**Danio rerio neu1, Sialidase-1**

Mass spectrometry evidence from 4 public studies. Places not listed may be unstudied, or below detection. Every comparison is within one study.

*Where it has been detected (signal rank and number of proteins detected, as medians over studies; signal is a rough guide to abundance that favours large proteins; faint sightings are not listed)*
gastrointestinal tract | no. 240 of 1700 (1 study)
larval trunk | no. 2300 of 5700 (1 study)
liver | no. 2200 of 5200 (1 study)
PAC2 cells | no. 4200 of 6400 (1 study)

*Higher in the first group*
zebrafish PAC2 embryonic cell line cultured cells | day 28 (late stationary phase) vs day 4 (early exponential phase) | 2-fold (n=3)